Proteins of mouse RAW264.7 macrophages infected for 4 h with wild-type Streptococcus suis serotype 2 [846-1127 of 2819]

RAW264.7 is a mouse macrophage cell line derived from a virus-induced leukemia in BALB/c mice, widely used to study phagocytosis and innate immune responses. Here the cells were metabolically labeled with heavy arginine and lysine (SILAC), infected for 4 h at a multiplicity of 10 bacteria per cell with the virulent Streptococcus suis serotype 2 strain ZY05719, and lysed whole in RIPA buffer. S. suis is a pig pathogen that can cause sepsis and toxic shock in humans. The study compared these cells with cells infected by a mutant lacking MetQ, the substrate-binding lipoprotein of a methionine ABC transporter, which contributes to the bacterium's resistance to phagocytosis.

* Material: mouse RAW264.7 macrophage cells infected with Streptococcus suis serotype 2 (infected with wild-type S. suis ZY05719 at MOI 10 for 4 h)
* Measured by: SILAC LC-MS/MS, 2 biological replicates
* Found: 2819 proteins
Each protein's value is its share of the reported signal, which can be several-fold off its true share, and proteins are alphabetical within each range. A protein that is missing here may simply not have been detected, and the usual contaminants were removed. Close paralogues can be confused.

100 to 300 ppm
* Acod1 Cis-aconitate decarboxylase [P54987]
* Acp1 Low molecular weight phosphotyrosine protein phosphatase [Q9D358]
* Adh5 Alcohol dehydrogenase class-3 [P28474]
* Adk Adenosine kinase [P55264]
* Adsl Adenylosuccinate lyase [P54822]
* Akap9 A-kinase anchor protein 9 [Q70FJ1]
* Akt1 RAC-alpha serine/threonine-protein kinase [P31750]
* Aldh16a1 Aldehyde dehydrogenase family 16 member A1 [Q571I9]
* Alyref THO complex subunit 4 [O08583]
* Ampd2 AMP deaminase 2 [Q9DBT5]
* Ap2a1 AP-2 complex subunit alpha-1 [P17426]
* Arf6 ADP-ribosylation factor 6 [P62331]
* Arhgap17 Rho GTPase-activating protein 17 [Q3UIA2]
* Arhgap30 Rho GTPase-activating protein 30 [Q640N3]
* Arhgef38 Rho guanine nucleotide exchange factor 38 [Q80VK6]
* Arl2 ADP-ribosylation factor-like protein 2 [Q9D0J4]
* Atox1 Copper transport protein ATOX1 [O08997]
* Atp5f1d ATP synthase F(1) complex subunit delta, mitochondrial [Q9D3D9]
* Atp6v1f V-type proton ATPase subunit F [Q9D1K2]
* Atp6v1h V-type proton ATPase subunit H [Q8BVE3]
* Banf1 Barrier-to-autointegration factor [O54962]
* Bclaf1 Bcl-2-associated transcription factor 1 [Q8K019]
* Bin2 Bridging integrator 2 [D3Z6Q9]
* Blvrb Flavin reductase (NADPH) [Q923D2]
* Bri3bp BRI3-binding protein [Q8BXV2]
* Cab39 Calcium-binding protein 39 [Q06138]
* Capn2 Calpain-2 catalytic subunit [O08529]
* Capza1 F-actin-capping protein subunit alpha-1 [P47753]
* Casp3 Caspase-3 [P70677]
* Cbr3 Carbonyl reductase [NADPH] 3 [Q8K354]
* Cbx3 Chromobox protein homolog 3 [P23198]
* Ccl9 C-C motif chemokine 9 [P51670]
* Ccz1 Vacuolar fusion protein CCZ1 homolog [Q8C1Y8]
* Cdk4 Cyclin-dependent kinase 4 [P30285]
* Chd8 Chromodomain-helicase-DNA-binding protein 8 [Q09XV5]
* Chmp2a Charged multivesicular body protein 2a [Q9DB34]
* Chmp4b Charged multivesicular body protein 4b [Q9D8B3]
* Chst3 Carbohydrate sulfotransferase 3 [O88199]
* Cit Citron Rho-interacting kinase [P49025]
* Clip1 CAP-Gly domain-containing linker protein 1 [Q922J3]
* Cltb Clathrin light chain B [Q6IRU5]
* Cops4 COP9 signalosome complex subunit 4 [O88544]
* Cops5 COP9 signalosome complex subunit 5 [O35864]
* Copz1 Coatomer subunit zeta-1 [P61924]
* Cox17 Cytochrome c oxidase copper chaperone [P56394]
* Cox5b Cytochrome c oxidase subunit 5B, mitochondrial [P19536]
* Cox6c Cytochrome c oxidase subunit 6C [Q9CPQ1]
* Cox7c Cytochrome c oxidase subunit 7C, mitochondrial [P17665]
* Cpsf6 Cleavage and polyadenylation specificity factor subunit 6 [Q6NVF9]
* Crip1 Cysteine-rich protein 1 [P63254]
* Ctsa Lysosomal protective protein [P16675]
* Cul5 Cullin-5 [Q9D5V5]
* Cyb5b Cytochrome b5 type B [Q9CQX2]
* Cyc1 Cytochrome c1, heme protein, mitochondrial [Q9D0M3]
* Dbnl Drebrin-like protein [Q62418]
* Dctn2 Dynactin subunit 2 [Q99KJ8]
* Ddx18 ATP-dependent RNA helicase DDX18 [Q8K363]
* Ddx46 Probable ATP-dependent RNA helicase DDX46 [Q569Z5]
* Diaph1 Protein diaphanous homolog 1 [O08808]
* Dkc1 H/ACA ribonucleoprotein complex subunit DKC1 [Q9ESX5]
* Dnah7b Dynein axonemal heavy chain 7 [L7N1Y0]
* Dock2 Dedicator of cytokinesis protein 2 [Q8C3J5]
* Dync1li1 Cytoplasmic dynein 1 light intermediate chain 1 [Q8R1Q8]
* Eef1e1 Eukaryotic translation elongation factor 1 epsilon-1 [Q9D1M4]
* Eftud2 116 kDa U5 small nuclear ribonucleoprotein component [O08810]
* Eif2ak2 Interferon-induced, double-stranded RNA-activated protein kinase [Q03963]
* Eif2b2 Translation initiation factor eIF2B subunit beta [Q99LD9]
* Eif3f Eukaryotic translation initiation factor 3 subunit F [Q9DCH4]
* Eif3h Eukaryotic translation initiation factor 3 subunit H [Q91WK2]
* Eif3m Eukaryotic translation initiation factor 3 subunit M [Q99JX4]
* Erap1 Endoplasmic reticulum aminopeptidase 1 [Q9EQH2]
* Ergic1 Endoplasmic reticulum-Golgi intermediate compartment protein 1 [Q9DC16]
* Ero1b ERO1-like protein beta [Q8R2E9]
* Fam162a Protein FAM162A [Q9D6U8]
* Far1 Fatty acyl-CoA reductase 1 [Q922J9]
* Fbl rRNA 2'-O-methyltransferase fibrillarin [P35550]
* Fkbp2 Peptidyl-prolyl cis-trans isomerase FKBP2 [P45878]
* Fmnl1 Formin-like protein 1 [Q9JL26]
* Fxr1 RNA-binding protein FXR1 [Q61584]
* Fyb1 FYN-binding protein 1 [O35601]
* Gatm Glycine amidinotransferase, mitochondrial [Q9D964]
* Gclc Glutamate--cysteine ligase catalytic subunit [P97494]
* Gclm Glutamate--cysteine ligase regulatory subunit [O09172]
* Gcn1 Stalled ribosome sensor GCN1 [E9PVA8]
* Gfm1 Elongation factor G, mitochondrial [Q8K0D5]
* Glrx Glutaredoxin-1 [Q9QUH0]
* Gls Glutaminase kidney isoform, mitochondrial [D3Z7P3]
* Gmfb Glia maturation factor beta [Q9CQI3]
* Gnb1 Guanine nucleotide-binding protein G(I)/G(S)/G(T) subunit beta-1 [P62874]
* Grpel1 GrpE protein homolog 1, mitochondrial [Q99LP6]
* Gsdmd Gasdermin-D [Q9D8T2]
* Gsto1 Glutathione S-transferase omega-1 [O09131]
* Gtf2f2 General transcription factor IIF subunit 2 [Q8R0A0]
* Gtpbp4 GTP-binding protein 4 [Q99ME9]
* Gusb Beta-glucuronidase [P12265]
* H2az1/H2az2 Histone H2A.Z [P0C0S6]
* Hmgb3 High mobility group protein B3 [O54879]
* Hmox1 Heme oxygenase 1 [P14901]
* Hmox2 Heme oxygenase 2 [O70252]
* Hp1bp3 Heterochromatin protein 1-binding protein 3 [Q3TEA8]
* Hspa14 Heat shock 70 kDa protein 14 [Q99M31]
* Idh2 Isocitrate dehydrogenase [NADP], mitochondrial [P54071]
* Ifi35 Interferon-induced 35 kDa protein homolog [Q9D8C4]
* Il1rn Interleukin-1 receptor antagonist protein [P25085]
* Ipo9 Importin-9 [Q91YE6]
* Isyna1 Inositol-3-phosphate synthase 1 [Q9JHU9]
* Itgb2 Integrin beta-2 [P11835]
* Klc1 Kinesin light chain 1 [Q8CD76]
* Larp1 La-related protein 1 [Q6ZQ58]
* Lig1 DNA ligase 1 [P37913]
* Lpxn Leupaxin [Q99N69]
* Lrrfip1 Leucine-rich repeat flightless-interacting protein 1 [Q3UZ39]
* Lyar Cell growth-regulating nucleolar protein [Q08288]
* Magoh/Magohb Protein mago nashi homolog [P61327]
* Map4 Microtubule-associated protein 4 [P27546]
* Matr3 Matrin-3 [Q8K310]
* Mbnl1/Mbnl2 Muscleblind-like protein 1 [Q9JKP5]
* Mcm2 DNA replication licensing factor MCM2 [P97310]
* Mcm5 DNA replication licensing factor MCM5 [P49718]
* Mlec Malectin [Q6ZQI3]
* Mob1b/Mob1a MOB kinase activator 1B [Q8BPB0]
* Morf4l2 Mortality factor 4-like protein 2 [Q9R0Q4]
* Mpeg1 Macrophage-expressed gene 1 protein [A1L314]
* Mrpl12 Large ribosomal subunit protein bL12m [Q9DB15]
* Mrpl44 Large ribosomal subunit protein mL44 [Q9CY73]
* Mrto4 mRNA turnover protein 4 homolog [Q9D0I8]
* Mta2 Metastasis-associated protein MTA2 [Q9R190]
* Mtap S-methyl-5'-thioadenosine phosphorylase [Q9CQ65]
* Mtch2 Mitochondrial carrier homolog 2 [Q791V5]
* Mthfd2 Bifunctional methylenetetrahydrofolate dehydrogenase/cyclohydrolase, mitochondrial [P18155]
* Mydgf Myeloid-derived growth factor [Q9CPT4]
* Myo1c Unconventional myosin-Ic [Q9WTI7]
* Nampt Nicotinamide phosphoribosyltransferase [Q99KQ4]
* Nans N-acetylneuraminate-9-phosphate synthase [Q99J77]
* Nav2 Neuron navigator 2 [V9GXT3]
* Naxe NAD(P)H-hydrate epimerase [Q8K4Z3]
* Ncf2 Neutrophil cytosol factor 2 [O70145]
* Ncf4 Neutrophil cytosol factor 4 [P97369]
* Nmt1 Glycylpeptide N-tetradecanoyltransferase 1 [O70310]
* Nop58 Nucleolar protein 58 [Q6DFW4]
* Nsun2 RNA cytosine C(5)-methyltransferase NSUN2 [Q1HFZ0]
* Nudt5 ADP-sugar pyrophosphatase [Q9JKX6]
* Oas1a 2'-5'-oligoadenylate synthase 1A [P11928]
* Ogdh 2-oxoglutarate dehydrogenase complex component E1 [Q60597]
* Ogt UDP-N-acetylglucosamine--peptide N-acetylglucosaminyltransferase 110 kDa subunit [Q8CGY8]
* Osbpl8 Oxysterol-binding protein-related protein 8 [B9EJ86]
* P4ha1 Prolyl 4-hydroxylase subunit alpha-1 [E9Q7B0]
* Pck2 Phosphoenolpyruvate carboxykinase [GTP], mitochondrial [Q8BH04]
* Pcmt1 Protein-L-isoaspartate(D-aspartate) O-methyltransferase [P23506]
* Pdap1 28 kDa heat- and acid-stable phosphoprotein [Q3UHX2]
* Pdxk Pyridoxal kinase [Q8K183]
* Pfdn1 Prefoldin subunit 1 [Q9CWM4]
* Pgls 6-phosphogluconolactonase [Q9CQ60]
* Pgm1 Phosphoglucomutase-1 [Q9D0F9]
* Piezo2 Piezo-type mechanosensitive ion channel component 2 [Q8CD54]
* Pik3ap1 Phosphoinositide 3-kinase adapter protein 1 [Q9EQ32]
* Pin1 Peptidyl-prolyl cis-trans isomerase NIMA-interacting 1 [Q9QUR7]
* Plaa Phospholipase A-2-activating protein [P27612]
* Plod3 Multifunctional procollagen lysine hydroxylase and glycosyltransferase LH3 [Q9R0E1]
* Plxnb2 Plexin-B2 [B2RXS4]
* Ppp1r14b Protein phosphatase 1 regulatory subunit 14B [Q62084]
* Ppp2r2a Serine/threonine-protein phosphatase 2A 55 kDa regulatory subunit B alpha isoform [Q6P1F6]
* Ppt1 Palmitoyl-protein thioesterase 1 [O88531]
* Prmt5 Protein arginine N-methyltransferase 5 [Q8CIG8]
* Prpf40a Pre-mRNA-processing factor 40 homolog A [Q9R1C7]
* Prrc2c Protein PRRC2C [Q3TLH4]
* Psip1 PC4 and SFRS1-interacting protein [Q99JF8]
* Psmb1 Proteasome subunit beta type-1 [O09061]
* Psmd6 26S proteasome non-ATPase regulatory subunit 6 [Q99JI4]
* Ptprb Receptor-type tyrosine-protein phosphatase beta [B2RU80]
* Puf60 Poly(U)-binding-splicing factor PUF60 [Q3UEB3]
* Pycr2 Pyrroline-5-carboxylate reductase 2 [Q922Q4]
* Q61975 Env polypeptide
* Rab1b Ras-related protein Rab-1B [Q9D1G1]
* Rab32 Ras-related protein Rab-32 [Q9CZE3]
* Rala Ras-related protein Ral-A [P63321]
* Rap1gds1 Rap1 GTPase-GDP dissociation stimulator 1 [E9Q912]
* Rasa1 Ras GTPase-activating protein 1 [E9PYG6]
* Rbm25 RNA-binding protein 25 [B2RY56]
* Rbpj Recombining binding protein suppressor of hairless [P31266]
* Rfc5 Replication factor C subunit 5 [Q9D0F6]
* Rhog Rho-related GTP-binding protein RhoG [P84096]
* Rnf213 E3 ubiquitin-protein ligase RNF213 [E9Q555]
* Rpa2 Replication protein A 32 kDa subunit [Q62193]
* Rpl10/Rpl10l Large ribosomal subunit protein uL16 [Q6ZWV3]
* Rpl36 Large ribosomal subunit protein eL36 [P47964]
* Rps15 Small ribosomal subunit protein uS19 [P62843]
* Rps15a Small ribosomal subunit protein uS8 [P62245]
* Rps24 Small ribosomal subunit protein eS24 [P62849]
* Rsl1d1 Ribosomal L1 domain-containing protein 1 [Q8BVY0]
* Rsu1 Ras suppressor protein 1 [Q01730]
* Rtn1 Reticulon-1 [Q8K0T0]
* Rufy1/Rufy2 RUN and FYVE domain-containing protein 1 [Q8BIJ7]
* S100a10 Protein S100-A10 [P08207]
* Sae1 SUMO-activating enzyme subunit 1 [Q9R1T2]
* Sec22b Vesicle-trafficking protein SEC22b [O08547]
* Sec23b Protein transport protein Sec23B [Q9D662]
* Sec31a Protein transport protein Sec31A [Q3UPL0]
* Septin9 Septin-9 [Q80UG5]
* Sf3a1 Splicing factor 3A subunit 1 [Q8K4Z5]
* Shtn1 Shootin-1 [Q8K2Q9]
* Sirpa Tyrosine-protein phosphatase non-receptor type substrate 1 [P97797]
* Slc38a2 Sodium-coupled neutral amino acid symporter 2 [Q8CFE6]
* Slco4a1 Solute carrier organic anion transporter family member 4A1 [Q8K078]
* Sms Spermine synthase [P97355]
* Snrpa U1 small nuclear ribonucleoprotein A [Q62189]
* Snrpa1 U2 small nuclear ribonucleoprotein A' [P57784]
* Snu13 NHP2-like protein 1 [Q9D0T1]
* Spcs2 Signal peptidase complex subunit 2 [Q9CYN2]
* Spr Sepiapterin reductase [Q64105]
* Srm Spermidine synthase [Q64674]
* Srp54 Signal recognition particle subunit SRP54 [P14576]
* Srrm2 Serine/arginine repetitive matrix protein 2 [Q8BTI8]
* Srsf3 Serine/arginine-rich splicing factor 3 [P84104]
* Srsf4 Serine/arginine-rich splicing factor 4 [Q8VE97]
* Srsf5 Serine/arginine-rich splicing factor 5 [O35326]
* Stat1 Signal transducer and activator of transcription 1 [P42225]
* Stt3a Dolichyl-diphosphooligosaccharide--protein glycosyltransferase subunit STT3A [P46978]
* Stub1 E3 ubiquitin-protein ligase CHIP [Q9WUD1]
* Stx8 Syntaxin-8 [O88983]
* Sucla2 Succinate--CoA ligase [ADP-forming] subunit beta, mitochondrial [Q9Z2I9]
* Sumo1 Small ubiquitin-related modifier 1 [P63166]
* Syn3 Synapsin-3 [Q8JZP2]
* Tbca Tubulin-specific chaperone A [P48428]
* Tcea1 Transcription elongation factor A protein 1 [P10711]
* Tes Testin [P47226]
* Tfg TFG protein [Q9Z1A1]
* Thrap3 Thyroid hormone receptor-associated protein 3 [Q569Z6]
* Tigar Fructose-2,6-bisphosphatase TIGAR [Q8BZA9]
* Tmem109 Voltage-gated monoatomic cation channel TMEM109 [Q3UBX0]
* Tmx1 Thioredoxin-related transmembrane protein 1 [Q8VBT0]
* Tpd52l2 Tumor protein D54 [Q9CYZ2]
* Tpm1 Tropomyosin alpha-1 chain [P58771]
* Twf2 Twinfilin-2 [Q9Z0P5]
* U2surp U2 snRNP-associated SURP motif-containing protein [Q6NV83]
* Uba2 SUMO-activating enzyme subunit 2 [Q9Z1F9]
* Ube2f NEDD8-conjugating enzyme UBE2F [Q9CY34]
* Ube2i SUMO-conjugating enzyme UBC9 [P63280]
* Ube2k Ubiquitin-conjugating enzyme E2 K [P61087]
* Ube2m NEDD8-conjugating enzyme Ubc12 [P61082]
* Ube2q1 Ubiquitin-conjugating enzyme E2 Q1 [Q7TSS2]
* Ubr2 E3 ubiquitin-protein ligase UBR2 [Q6WKZ8]
* Ubxn6 UBX domain-containing protein 6 [Q99PL6]
* Uqcrb Cytochrome b-c1 complex subunit 7 [Q9D855]
* Uqcrfs1 Cytochrome b-c1 complex subunit Rieske, mitochondrial [Q9CR68]
* Vamp8 Vesicle-associated membrane protein 8 [O70404]
* Vasp Vasodilator-stimulated phosphoprotein [P70460]
* Vbp1 Prefoldin subunit 3 [P61759]
* Vcl Vinculin [Q64727]
* Vps13c Intermembrane lipid transfer protein VPS13C [Q8BX70]
* Vps26a Vacuolar protein sorting-associated protein 26A [P40336]
* Vti1b Vesicle transport through interaction with t-SNAREs homolog 1B [O88384]
* Wars1 Tryptophan--tRNA ligase, cytoplasmic [P32921]
* Was Actin nucleation-promoting factor WAS [P70315]
* Washc2 WASH complex subunit 2 [Q6PGL7]
* Wdr82 WD repeat-containing protein 82 [Q8BFQ4]
* Xpot Exportin-T [Q9CRT8]
* Yars2 Tyrosine--tRNA ligase, mitochondrial [Q8BYL4]
* Ykt6 Synaptobrevin homolog YKT6 [Q9CQW1]
* Zc3h15 Zinc finger CCCH domain-containing protein 15 [Q3TIV5]
* Znf207 BUB3-interacting and GLEBS motif-containing protein ZNF207 [Q9JMD0]

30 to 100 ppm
* Acsl5 Long-chain-fatty-acid--CoA ligase 5 [Q8JZR0]
* Afg3l2/Afg3l1 Mitochondrial inner membrane m-AAA protease component AFG3L2 [Q8JZQ2]
* Atad3a ATPase family AAA domain-containing protein 3A [Q925I1]
* Atp5f1e ATP synthase F(1) complex subunit epsilon, mitochondrial [P56382]
* Bag6 Large proline-rich protein BAG6 [Q9Z1R2]
* Creb1 Cyclic AMP-responsive element-binding protein 1 [Q01147]
* Gphn Gephyrin [Q8BUV3]
* Hibadh 3-hydroxyisobutyrate dehydrogenase, mitochondrial [Q99L13]
* Hmgcl Hydroxymethylglutaryl-CoA lyase, mitochondrial [P38060]
* Lgals3bp Galectin-3-binding protein [Q07797]
* Lonp1 Lon protease homolog, mitochondrial [Q8CGK3]
* Lpl Lipoprotein lipase [P11152]
* Rbm39 RNA-binding protein 39 [Q8VH51]
* Sf3a3 Splicing factor 3A subunit 3 [Q9D554]
* Slc16a1 Monocarboxylate transporter 1 [P53986]
* Smap Small acidic protein [Q9R0P4]
* Tnpo1 Transportin-1 [Q8BFY9]
* Ugp2 UTP--glucose-1-phosphate uridylyltransferase [Q91ZJ5]
* Usp7 Ubiquitin carboxyl-terminal hydrolase 7 [Q6A4J8]
* Vps18 Vacuolar protein sorting-associated protein 18 homolog [Q8R307]
* Vps4b Vacuolar protein sorting-associated protein 4B [P46467]